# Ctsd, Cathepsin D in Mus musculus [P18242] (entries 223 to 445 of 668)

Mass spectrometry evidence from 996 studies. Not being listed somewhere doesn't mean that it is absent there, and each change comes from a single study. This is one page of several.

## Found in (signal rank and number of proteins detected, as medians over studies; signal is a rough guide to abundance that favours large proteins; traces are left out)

  muscle | #510 of 3500 (2 studies, 440 to 580)
  fetal liver HSPCs | #530 of 3800 (1 study)
  striatum | #600 of 4700 (9 studies, middle half 420 to 700)
  intestine | #690 of 6000 (4 studies, 380 to 1200)
  hypothalamus | #530 of 3600 (10 studies, middle half 390 to 640)
  rod photoreceptors | #290 of 1100 (1 study)
  quadriceps muscle | #500 of 3100 (3 studies, 340 to 520)
  retina | #500 of 3100 (15 studies, middle half 330 to 570)
  pancreatic beta cells | #470 of 2700 (2 studies, 130 to 810)
  colon epithelium (Mus musculus with Citrobacter rodentium) | #720 of 6300 (1 study)
  cecum | #590 of 4200 (1 study)
  MEF cells | #660 of 5100 (1 study)
  synovial fluid | #410 of 2000 (1 study)
  cerebral cortex | #620 of 4500 (15 studies, middle half 440 to 960)
  olfactory bulb | #540 of 3200 (2 studies, 410 to 660)
  small intestine | #740 of 6000 (2 studies, 500 to 970)
  kidney cortex | #400 of 1700 (2 studies, 360 to 430)
  blood serum | #300 of 950 (2 studies, 260 to 330)
  brain | #640 of 4400 (45 studies, middle half 360 to 1000)
  motor cortex | #440 of 2100 (1 study)
  Hepa 1-6 cells | #760 of 6100 (2 studies, 700 to 820)
  oral lavage | #140 of 200 (1 study)
  neural progenitor cells | #660 of 4600 (2 studies, 580 to 750)
  thalamus | #700 of 5200 (2 studies, 580 to 830)
  bone marrow monocytes | #660 of 4100 (1 study)
  J774A.1 cells (Mus musculus with Mycobacterium smegmatis) | #210 of 430 (1 study)
  CD4+ T cells | #810 of 6100 (9 studies, middle half 540 to 880)
  hepatocellular carcinoma tumor | #340 of 1100 (1 study)
  mixed forebrain culture | #600 of 3300 (1 study)
  T cells | #740 of 5100 (4 studies, 320 to 970)
  NSC-34 cells | #830 of 6300 (1 study)
  embryonic cerebral cortex | #830 of 6200 (2 studies, 820 to 830)
  circle of Willis | #670 of 4000 (1 study)
  Hoxb8-FL cells | #550 of 2600 (1 study)
  blood plasma | #320 of 900 (8 studies, middle half 280 to 540)
  cortical neurons (Mus musculus with West Nile virus) | #750 of 4800 (1 study)
  blood progenitor cells | #980 of 8300 (1 study)
  colon | #630 of 3400 (11 studies, middle half 530 to 700)
  jejunum | #810 of 5400 (3 studies, 250 to 840)
  dentate gyrus | #690 of 3800 (2 studies, 630 to 750)
  superior mesenteric artery | #550 of 2400 (1 study)
  reticulocytes | #500 of 2000 (1 study)
  frontal cortex | #600 of 2800 (2 studies, 580 to 620)
  small mesenteric artery | #370 of 1100 (1 study)
  intestinal crypts | #730 of 4100 (1 study)
  8-cell embryo | #730 of 3900 (2 studies, 440 to 1000)
  ventral mesencephalon | #460 of 1500 (1 study)
  Paneth cells | #810 of 4600 (1 study)
  neocortex | #860 of 5100 (1 study)
  intestinal organoids | #820 of 4600 (3 studies, 760 to 1100)
  cortical projection neurons | #460 of 1400 (1 study)
  middle cerebral artery | #400 of 1100 (1 study)
  embryonic stem cells | #860 of 5000 (25 studies, middle half 680 to 1000)
  embryo | #900 of 5400 (2 studies, 880 to 920)
  T-cell blasts | #790 of 4100 (1 study)
  LM3 cells | #940 of 5800 (1 study)
  Paneth cells (Mus musculus with Salmonella enterica) | #840 of 4600 (1 study)
  sperm | #810 of 4200 (3 studies, 410 to 1400)
  activated T cells | #600 of 2300 (1 study)
  LSK hematopoietic stem and progenitor cells | #500 of 1500 (1 study)
  activated splenocytes | #910 of 5000 (1 study)
  MC3T3 cells | #290 of 480 (1 study)
  E0771 cells | #1000 of 6000 (1 study)
  MII oocytes | #950 of 5200 (3 studies, 870 to 1100)
  pancreatic cancer organoids | #950 of 5100 (1 study)
  Ba/F3 cells | #940 of 4900 (3 studies, 870 to 1300)
  leukemia stem cells | #1000 of 6100 (2 studies, 670 to 1400)
  oocytes | #800 of 3600 (5 studies, 670 to 1100)
  mesangial cells | #800 of 3500 (1 study)
  CLU177 cells | #870 of 4100 (1 study)
  nucleus accumbens | #570 of 1700 (4 studies, 480 to 770)
  Th2 cells | #1200 of 7200 (2 studies, 1100 to 1200)
  cornea (Mus musculus with Homo sapiens) | #400 of 830 (1 study)
  nucleus pulposus | #910 of 4300 (1 study)
  ML-1 cells | #1200 of 7000 (1 study)
  lung endothelial cells | #420 of 900 (1 study)
  glomerular endothelial cells | #890 of 4000 (1 study)
  glomerulus | #920 of 4200 (5 studies, 310 to 1400)
  head | #1100 of 5800 (1 study)
  naive CD8+ T cells | #980 of 4700 (2 studies, 830 to 1100)
  medial forebrain bundle | #560 of 1500 (1 study)
  MPC3 cells | #730 of 2500 (1 study)
  muscle satellite cells | #760 of 2700 (1 study)
  medial prefrontal cortex | #720 of 2400 (1 study)
  hippocampal graft (Homo sapiens with Mus musculus) | #1300 of 7600 (1 study)
  lymph node T cells | #1300 of 7000 (1 study)
  1-cell embryo | #740 of 2500 (1 study)
  ileum | #930 of 3800 (2 studies, 620 to 1200)
  round spermatids | #1200 of 6100 (2 studies, 470 to 1900)
  proximal colon | #1200 of 5900 (1 study)
  embryo head | #1300 of 7400 (1 study)
  B16-F10 cells | #1300 of 7400 (1 study)
  cornea | #490 of 1000 (2 studies, 410 to 560)
  morula | #880 of 3300 (3 studies, 420 to 1000)
  distal colon | #1200 of 6000 (1 study)
  MH22a cells | #1200 of 6300 (1 study)
  4-cell embryo | #950 of 3600 (2 studies, 700 to 1200)
  flexor digitorum brevis muscle | #650 of 1700 (1 study)
  cerebral microvessels | #770 of 2300 (1 study)
  2-cell embryo | #770 of 2200 (1 study)
  full-grown oocytes | #930 of 3200 (2 studies, 890 to 980)
  caudate putamen | #640 of 1500 (1 study)
  late 1-cell embryo | #1200 of 5200 (2 studies)
  colon enterocytes | #660 of 1500 (1 study)
  naive CD4+ T cells | #880 of 2300 (2 studies, 860 to 900)
  colon absorptive progenitor cells | #740 of 1600 (1 study)
  late 2-cell embryo | #1300 of 5200 (2 studies, 1200 to 1400)
  type II pneumocytes | #750 of 1600 (1 study)
  TtT/GF cells | #840 of 2000 (1 study)
  splenic CD4+ T cells | #830 of 1700 (1 study)
  pancreatic epithelial cells | #1500 of 5400 (1 study)
  colon crypt stem cells | #830 of 1600 (1 study)
  peripheral nerve | #1100 of 2900 (1 study)
  triceps brachii muscle | #940 of 2000 (1 study)
  somites | #1800 of 7500 (1 study)
  lens fiber cells | #1000 of 2300 (1 study)
  anterior presomitic mesoderm | #1900 of 7500 (1 study)
  posterior presomitic mesoderm | #2000 of 7400 (1 study)
  LLC cells | #1800 of 5500 (1 study)
  colon (Mus musculus with Citrobacter rodentium) | #1700 of 4700 (1 study)
  oocytes and preimplantation embryos | #1200 of 2600 (1 study)
  RIL-175 cells | #1100 of 1900 (1 study)
  alveolar type 2 cells | #1600 of 3700 (1 study)
  tail tendon | #1300 of 2300 (1 study)
  lung adenocarcinoma cells | #2000 of 5500 (1 study)
  induced regulatory T cells | #1700 of 3800 (1 study)
  pre-B cells | #1500 of 3000 (2 studies, 1300 to 1800)
  Pfa1 embryonic fibroblasts | #1300 of 1900 (1 study)
  Th17 cells | #2100 of 4600 (2 studies, 1200 to 3000)
  Pfa1 cells | #2000 of 4100 (1 study)
  CT26 cells | #1500 of 2100 (1 study)
  activated B cells | #3200 of 7800 (2 studies, 2500 to 3900)
  bone marrow pro/pre-B cells | #2500 of 4200 (1 study)
  spleen B cells | #3500 of 5900 (2 studies, 3100 to 4000)
  B cells | #3900 of 6800 (2 studies, 3400 to 4300)

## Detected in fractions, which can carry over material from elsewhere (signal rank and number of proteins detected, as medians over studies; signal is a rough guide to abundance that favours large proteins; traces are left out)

  bone marrow-derived macrophages, phagosomes | #4 of 2100 (1 study)
  gonadal white adipocytes, culture medium | #26 of 6900 (1 study)
  brain endothelial cells, culture medium | #15 of 2000 (1 study)
  bone marrow-derived macrophages, extracellular vesicles | #12 of 830 (1 study)
  bone marrow-derived dendritic cells, phagosomes | #20 of 2300 (1 study)
  astrocytes, culture medium | #30 of 3400 (1 study)
  cancer-associated fibroblasts, culture medium | #33 of 3400 (1 study)
  brain, peptide fraction (molecular weight cut-off filtrate) | #15 of 630 (1 study)
  RAW264.7 cells, culture medium | #17 of 680 (1 study)
  8661 pancreatic cancer cells, culture medium | #36 of 2600 (1 study)
  bone marrow-derived macrophages, culture medium | #25 of 1200 (1 study)
  9091 pancreatic cancer cells, culture medium | #42 of 2700 (1 study)
  reprogrammed hepatocytes, culture medium | #41 of 1700 (1 study)
  keratinocytes, culture medium | #23 of 330 (1 study)
  Renca cells, extracellular vesicles | #39 of 840 (1 study)
  bone marrow, membranes | #140 of 8500 (1 study)
  embryonic fibroblasts, membranes | #96 of 3700 (1 study)
  inferior colliculus, synaptosome-enriched P2 fraction | #120 of 4700 (1 study)
  pancreas, peptide fraction (molecular weight cut-off filtrate) | #41 of 510 (1 study)
  spleen macrophages, culture medium | #31 of 280 (1 study)
  brain microvessels, microvascular fragments | #210 of 9100 (1 study)
  C2C12 cells, cytoplasm | #180 of 6900 (1 study)
  Tm1 cells, culture medium | #69 of 940 (1 study)
  MH-S cells, extracellular vesicles | #150 of 4300 (1 study)
  GT1-7 cells, light organelle pellet | #140 of 3500 (1 study)
  fibroblasts, culture medium | #110 of 1900 (2 studies, 86 to 140)
  C2C12 myotubes, culture medium | #89 of 1200 (1 study)
  cortical cultures, culture medium | #130 of 2500 (1 study)
  kidney tubular epithelial cells, mitochondria | #97 of 1400 (1 study)
  RAW264.7 cells, phagosomes | #140 of 2800 (1 study)
  small intestinal epithelial cells, membranes | #220 of 6400 (1 study)
  B16-F1 cells, extracellular vesicles | #110 of 1500 (1 study)
  dermal fibroblasts, culture medium | #65 of 510 (3 studies, 49 to 65)
  prostate organoids, culture medium | #51 of 310 (1 study)
  mesothelial cells, membranes | #240 of 6000 (1 study)
  Melan-a cells, culture medium | #94 of 850 (1 study)
  dental epithelium, nucleus | #140 of 2000 (1 study)
  MC38 cells, culture medium | #140 of 1800 (1 study)
  cortical neuron soma, soma | #250 of 5800 (1 study)
  kidney, nuclear extract | #280 of 7200 (1 study)
  dermal microvascular endothelial cells, extracellular vesicles | #190 of 3300 (1 study)
  brown adipocytes, mitochondria | #190 of 3200 (1 study)
  liver, extracellular matrix | #180 of 2800 (1 study)
  GT1-7 cells, mitochondria | #200 of 3400 (1 study)
  cortical cultures, culture medium (Mus musculus with Human alphaherpesvirus 1) | #180 of 2600 (1 study)
  primary myoblasts, cytoplasm | #230 of 3800 (1 study)
  brown adipose tissue, mitochondria | #130 of 1200 (5 studies, 100 to 520)
  mast cell intracellular traps, secretome | #86 of 440 (1 study)
  J774 macrophages, light membranes | #240 of 3100 (1 study)
  B16-F1R2 cells, extracellular vesicles | #170 of 1500 (1 study)
  dental epithelium, cytoplasm | #120 of 790 (1 study)
  liver, mitochondria | #190 of 1600 (7 studies, 91 to 470)
  retina outer nuclear layer, outer nuclear layer | #270 of 3200 (1 study)
  liver, nuclear extract | #400 of 6500 (1 study)
  skeletal muscle, soluble fraction | #280 of 3100 (1 study)
  embryonic fibroblasts, culture medium | #240 of 2200 (2 studies, 240 to 250)
  hepatic stellate cells, cytosol | #290 of 3100 (1 study)
  blood serum, HDL | #130 of 610 (1 study)
  Melan-A cells, extracellular vesicles | #160 of 830 (1 study)
  retina, membranes | #350 of 4200 (1 study)
  primary hepatocytes, culture medium | #290 of 2900 (1 study)
  brain, mitochondria | #270 of 2400 (3 studies, 230 to 380)
  bone marrow neutrophils, neutrophil extracellular traps | #380 of 4600 (1 study)
  small intestinal epithelial cells, cytosol | #390 of 4900 (1 study)
  B16-F10 cells, extracellular vesicles | #220 of 1400 (2 studies, 200 to 230)
  heart, membranes | #360 of 3800 (2 studies, 170 to 560)
  cerebral cortex, synaptosomes | #480 of 6400 (2 studies, 460 to 490)
  striatum, synaptosomes | #530 of 7800 (1 study)
  placenta, extracellular vesicles | #220 of 1200 (1 study)
  primary hepatocytes, insoluble fraction | #290 of 2200 (1 study)
  lung, nuclear extract | #550 of 7400 (1 study)
  brain, extracellular vesicles | #320 of 2400 (2 studies)
  hippocampus, soluble fraction | #250 of 1500 (1 study)
  RAW264.7 cells, extracellular vesicles | #200 of 930 (1 study)
  SCLC cells, extracellular vesicles | #320 of 2300 (1 study)
  heart left ventricle, soluble fraction | #410 of 3800 (1 study)
  cortical neurons, membranes | #300 of 1900 (1 study)
  3T3-J2 fibroblasts, culture medium | #220 of 1100 (1 study)
  pancreatic cancer cell lines, culture medium | #180 of 650 (1 study)
  heart, mitochondria | #260 of 1300 (8 studies, middle half 220 to 310)
  COPI vesicles | #170 of 560 (1 study)
  bone marrow, cytoplasm | #610 of 7300 (1 study)
  hepatocytes, culture medium | #260 of 1400 (1 study)
  hepatic stellate cells, membranes | #450 of 3900 (1 study)
  liver, membranes | #420 of 3500 (1 study)
  liver, cytoplasm | #600 of 6600 (1 study)
  hippocampus, P2 membrane fraction | #390 of 2900 (1 study)
  kidney, mitochondria | #300 of 1600 (1 study)